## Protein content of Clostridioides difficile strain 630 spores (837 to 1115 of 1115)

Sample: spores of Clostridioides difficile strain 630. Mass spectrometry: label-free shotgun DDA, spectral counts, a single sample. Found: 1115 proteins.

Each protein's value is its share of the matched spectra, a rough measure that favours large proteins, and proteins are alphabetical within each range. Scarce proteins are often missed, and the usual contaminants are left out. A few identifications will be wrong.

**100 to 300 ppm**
Gene name,Name
A0A069A688,Two-component sensor histidine kinase
acoB,Acetoin dehydrogenase E1 component subunit beta
appA_2,Solute-binding lipoprotein
arcB,histidine kinase
argG,Argininosuccinate synthase
argH_2,Argininosuccinate lyase
aroB,3-dehydroquinate synthase
aroB_1,3-dehydroquinate synthase
atpD_1,V-type ATP synthase subunit D
azoR2,FMN dependent NADH:quinone oxidoreductase
bcp,thioredoxin-dependent peroxiredoxin
bglA_1,6-phospho-beta-glucosidase
bglH_2,6-phospho-beta-glucosidase
birA,Bifunctional ligase/repressor BirA
BN1095_1230006,TRAP family transcriptional regulator
BN1095_1230020,MrfA-like Zn-binding domain-containing protein
BN1095_1230022,Uncharacterized protein
BN1095_1300136,Uncharacterized protein
BN1095_1300147,DUF3343 domain-containing protein
BN1095_20113,FAD dependent oxidoreductase
BN1095_20180,DUF1540 domain-containing protein
BN1095_210219,Uncharacterized protein
BN1095_250019,Pentapeptide repeat-containing protein
BN1095_260026,Putative component of 'biosynthetic module' domain-containing protein
BN1095_310112,Cupin
BN1095_330121,Cupin 2 conserved barrel domain protein
BN1095_330208,"Protein, SNF2 family"
BN1095_330218,Helix-turn-helix domain
BN1095_330232,Iron-only hydrogenase system regulator
BN1095_330313,Putative cell division GTPase
BN1095_330398,Uncharacterized protein
BN1095_340036,Putative ribosomal protein in infB 5'region
BN1095_340067,Putative cell wall biosynthesis protein
BN1095_340132,DUF3867 domain-containing protein
BN1095_340236,Diguanylate cyclase domain protein
BN1095_340293,"ABC transporter, permease protein"
BN1095_340304,Putative signaling protein
BN1095_350030,histidine kinase
BN1095_440103,4Fe-4S binding protein
BN1095_440105,2-oxoglutarate ferredoxin oxidoreductase subunit beta
BN1095_440164,PAS domain S-box protein
BN1095_450064,Radical SAM-linked protein
BN1095_460010,Putative exopolyphosphatase
BN1095_460045,Membrane protein
BN1095_470025,Uncharacterized protein
BN1095_470139,Dinitrogenase iron-molybdenum cofactor
BN1095_480040,DUF4116 domain-containing protein
BN1095_480064,DEAD-box ATP-dependent RNA helicase CshA family protein
BN1095_490007,GntR family transcriptional regulator
BN1095_590007,DUF4364 family protein
BN1095_620138,Uncharacterized protein
BN1095_620139,TetR family transcriptional regulator
BN1095_640061,Uncharacterized protein
BN1095_680009,ATPase
BN1096_290031,RNA methylase
BN1096_300048,Extracellular solute-binding protein
BN1096_390001,Acetyltransferase
BN1096_620079,histidine kinase
BN1096_630123,MTH1187 family thiamine-binding protein
BN1096_670010,ATPase family protein
BN1096_850003,Putative phage capsid protein
buk2_1,Probable butyrate kinase
cbiE,Cobalt-precorrin-6Y C(5)-methyltransferase
cbiJ,Cobalt-precorrin-6A reductase
cbiT,Cobalt-precorrin-6Y C(15)-methyltransferase
celF,6-phospho-beta-glucosidase
clpP_1,ATP-dependent Clp protease proteolytic subunit
cls_1,Cardiolipin synthase
coaD,Phosphopantetheine adenylyltransferase
copA_2,Cd(2+)-exporting ATPase
cotJB1,Spore coat peptide assembly protein
cpgA,Small ribosomal subunit biogenesis GTPase RsgA
cph2_1,Bacteriophytochrome cph2
cspA,Cold shock protein
cspBA,Subtilisin-like serine germination related protease
cwp,Putative cell surface protein penicillin-binding protein
cwp16,Cwp16
cwp27,Cwp27
cynR,Cyn operon transcriptional activator
cynT,carbonic anhydrase
dagK,Lipid kinase
dapA1,Dihydrodipicolinate synthase 1
degQ,"Serine protease, HrtA family"
dhaT,"1,3-propanediol dehydrogenase"
disA,DNA integrity scanning protein DisA
dnaF,DNA polymerase III PolC-type
dnaX,DNA-directed DNA polymerase
erpA,Fe-S cluster assembly protein HesB
etfB_2,Electron transfer flavoprotein small subunit
eutA_2,Reactivating factor for ethanolamine ammonia lyase
fapR,Fatty acid and phospholipid biosynthesis regulator
feoB1,Ferrous iron transport protein B
folD,Bifunctional protein FolD
frp_1,NADPH-flavin oxidoreductase
fur,Ferric uptake regulation protein
garD_1,D-galactarate dehydratase
glnH,ABC transporter aminoacid-family extracellular solute-binding protein
glnQ,ABC transporter ATP-binding protein
gloA,Lactoylglutathione lyase
glpR_2,DeoR-family transcriptional regulator
gltC_4,HTH-type transcriptional regulator gltC
gmr_16,Cyclic di-GMP phosphodiesterase Gmr
grdB_3,Sarcosine reductase complex component B subunit alpha
greA,Transcription elongation factor GreA
grpE,Protein GrpE
guaD,Amidohydrolase family protein
hemB,Delta-aminolevulinic acid dehydratase
hemN_2,Heme chaperone HemW
hflX_3,GTP-binding protein
hfq,RNA-binding protein Hfq
hgdC,"ATPase, activator of (R)-hydroxyglutaryl-CoA dehydratase"
hom_1,Homoserine dehydrogenase
hslO,33 kDa chaperonin
hyaD,Family 2 glycosyl transferase
ilvB,Acetolactate synthase
kdpE_3,Stage 0 sporulation protein A homolog
KRM00_000381,"L,D-transpeptidase/peptidoglycan binding protein"
KRM00_000833,SIS domain-containing protein
KRM00_001438,Na/Pi cotransporter family protein
KRM00_001804,Zinc ribbon domain-containing protein
KRM00_002161,BlaI/MecI/CopY family transcriptional regulator
KRM00_003176,Nitrite/sulfite reductase
KRM00_003712,Fic family protein
KRQ00_000208,Lactate utilization protein
KRQ00_000239,Sigma 54-interacting transcriptional regulator
KRQ00_000326,Molybdopterin-dependent oxidoreductase
KRQ00_000415,peptidylprolyl isomerase
KRQ00_000440,Stage 0 sporulation protein A homolog
KRQ00_000565,Replication-associated recombination protein A
KRQ00_000844,Sugar ABC transporter substrate-binding protein
KRQ00_000854,CoA-disulfide reductase
KRQ00_000921,cysteine-S-conjugate beta-lyase
KRQ00_000991,Peptidase M20 domain-containing protein 2
KRQ00_001006,Efflux RND transporter periplasmic adaptor subunit
KRQ00_001089,Galactitol-1-phosphate 5-dehydrogenase
KRQ00_001311,LytTR family transcriptional regulator
KRQ00_001314,NAD(P)/FAD-dependent oxidoreductase
KRQ00_001316,1-acyl-sn-glycerol-3-phosphate acyltransferase
KRQ00_001451,Glycosyltransferase
KRQ00_001614,DUF3100 domain-containing protein
KRQ00_001975,Cell wall-binding protein Cwp21
KRQ00_002050,DNA polymerase III subunit delta'
KRQ00_002216,DUF1934 domain-containing protein
KRQ00_002227,SEC-C domain-containing protein
KRQ00_002279,VOC family protein
KRQ00_002549,Recombinase family protein
KRQ00_002821,histidine kinase
KRQ00_003282,PTS sugar transporter subunit IIB
KRQ00_003339,serine-type D-Ala-D-Ala carboxypeptidase
KRQ00_003456,D-aminoacyl-tRNA deacylase
KRQ00_003523,N-acetylmuramoyl-L-alanine amidase
KRQ00_003759,GNAT family N-acetyltransferase
KRQ00_003949,ABC transporter ATP-binding protein
leuA,2-isopropylmalate synthase
lpd_1,Dihydrolipoyl dehydrogenase
lrpC,AsnC/Lrp family transcriptional regulator
maeB,NAD-dependent malic enzyme
maf,dTTP/UTP pyrophosphatase
manC,mannose-1-phosphate guanylyltransferase
mgfK,Putative gluconeogenesis factor
miaA,tRNA dimethylallyltransferase
mtlA,PTS system mannitol-specific EIICB component
mutX,NUDIX family hydrolase
nadA,Quinolinate synthase
nagBB,Glucosamine-6-phosphate deaminase
natA,ABC transporter ATP-binding protein
NCTC13307_00230,Glycosyl transferase family protein
NCTC13307_00464,AraC family transcriptional regulator
NCTC13307_00807,"Metal-dependent hydrolase, beta-lactamase superfamily III"
NCTC13307_00829,Phosphohydrolase
NCTC13307_01881,D-methionine ABC transporter substrate-binding protein
NCTC13307_02431,Uncharacterized protein
NCTC13307_03459,Oligosaccharide deacetylase
NCTC13307_04116,FAD-dependent dehydrogenase domain-containing protein
nplT,Cyclomaltodextrinase (Maltogenic alpha-amylase) (Cyclomaltodextrin dextrin-hydrolase (Decyclizing))
nqrB,Ion-translocating oxidoreductase complex subunit D
nrdE2,Ribonucleoside-diphosphate reductase
pabA,Para-aminobenzoate/anthranilate synthase glutamine amidotransferase component II
pabB_1,Para-aminobenzoate synthase component I
pabC,Aminodeoxychorismate lyase
pagL,Maltose-6'-phosphate glucosidase
parA,Sporulation initiation inhibitor protein Soj
pbuG,Xanthine/uracil/thiamine/ascorbate permease family protein
pdaA_4,Polysaccharide deacetylase
PDLFYP43_01745,Uncharacterized protein
PDLFYP43_03407,"Bacterial regulatory proteins, tetR family"
pepN,Peptidase M1 membrane alanine aminopeptidase
perR,Oxidative stress regulatory protein
pfkA,ATP-dependent 6-phosphofructokinase
ppiB,Peptidyl-prolyl cis-trans isomerase
ppnK,NAD kinase
prkC_2,non-specific serine/threonine protein kinase
ptc,"Phosphatase, 2C family"
pth,Peptidyl-tRNA hydrolase
purB,Adenylosuccinate lyase
purH,Bifunctional purine biosynthesis protein PurH
pxpA,5-oxoprolinase subunit A
pyrAA,Carbamoyl phosphate synthase small chain
racX,Putative amino-acid racemase
rbfA,Ribosome-binding factor A
rbr_1,Rubrerythrin
recD2,ATP-dependent RecD2 DNA helicase
relA,GTP diphosphokinase
rghR,Transcriptional regulator
ribE,Riboflavin synthase
rimP,Ribosome maturation factor RimP
rlmH,Ribosomal RNA large subunit methyltransferase H
rluB,Pseudouridine synthase
rnc,Ribonuclease 3
rnfC_2,Ion-translocating oxidoreductase complex subunit C
rplK,Large ribosomal subunit protein uL11
rplL,Large ribosomal subunit protein bL12
rplQ,Large ribosomal subunit protein bL17
rplU,Large ribosomal subunit protein bL21
rplW,Large ribosomal subunit protein uL23
rpmD,Large ribosomal subunit protein uL30
rpmGA,Large ribosomal subunit protein bL33
rpmJ,Large ribosomal subunit protein bL36
rpsQ,Small ribosomal subunit protein uS17
rsmD,Methyltransferase
ruvB,Holliday junction branch migration complex subunit RuvB
SAMEA1402366_00259,NADPH-dependent FMN reductase
SAMEA1402366_00431,"Ig-like domain-containing protein,Transglutaminase-like superfamily protein"
SAMEA1402366_01698,DUF4116 domain-containing protein
SAMEA1402366_02058,Bifunctional 3-demethylubiquinone-9 3-methyltransferase/ 2-octaprenyl-6-hydroxy phenol methylase
SAMEA1402366_02474,Aldolase
SAMEA1402366_02577,ABC transporter ATP-binding protein/permease
SAMEA1402366_03290,Predicted Zn-dependent protease (DUF2268)
SAMEA1402399_00259,Uncharacterized conserved protein
SAMEA1402399_02099,Extracellular protein
SAMEA1402399_02943,Phage protein
SAMEA1710456_00339,Membrane protein
SAMEA1710456_00592,ABC transporter multidrug-family ATP-binding/permease
SAMEA1710456_00782,ABC transporter permease
SAMEA1710456_00802,Domain of uncharacterized function (DUF2935)
SAMEA1710456_00878,Membrane protein
SAMEA1710456_01282,DNA alkylation repair protein
SAMEA1710456_01493,Membrane protein
SAMEA1710456_02011,ABC transporter multidrug-family ATP-binding/permease
SAMEA1710456_02343,Acyl-CoA N-acyltransferase
SAMEA1710456_02754,Family 2 glycosyl transferase
SAMEA1710456_03070,Integral membrane protein
sepF,Cell division protein SepF
serS1_1,Serine--tRNA ligase
spaR,Stage 0 sporulation protein A homolog
spoIIE,Phosphoprotein phosphatase
spoVG,Putative septation protein SpoVG
spoVS,Regulator required for dehydratation of the spore core and assembly of the coat (Stage V sporulation)
ssuB_2,ABC transporter ATP-binding protein
ssuC_2,ABC transporter permease
swrC,Efflux RND transporter permease subunit
tauA,ABC transporter nitrate/sulfonate/taurine extracellular solute-binding protein
terD_2,Tellurium resistance protein
terD_4,Tellurium resistance protein
tesA,Esterase TesA
tetM,TetM protein
tgt,Queuine tRNA-ribosyltransferase
thiI_2,Thiamine biosynthesis protein ThiI
thyX,Flavin-dependent thymidylate synthase
tnpR_1,"Site-specific recombinase, DNA invertase Pin"
trmL,Putative tRNA (cytidine(34)-2'-O)-methyltransferase
trpS,Tryptophan--tRNA ligase
ttcA_1,2-thiocytidine tRNA biosynthesis protein TtcA
ttgR,TetR family transcriptional regulator
ung,Uracil-DNA glycosylase
uppS_2,UDP pyrophosphate synthetase
valS_2,valine--tRNA ligase
walR_4,Stage 0 sporulation protein A homolog
yaaK,Nucleoid-associated protein BN1095_190003
yabN,Bifunctional protein
ybbP,Diadenylate cyclase
ydfH_1,GntR family transcriptional regulator
ydiC,"Peptidase, M22 family"
yfkN_3,Nucleotide phosphodiesterase
yjbM,GTP pyrophosphokinase
yvbK,Acetyltransferase
yvoA_4,GntR family transcriptional regulator
ywrD,Glutathione hydrolase proenzyme
zntR,MerR family transcriptional regulator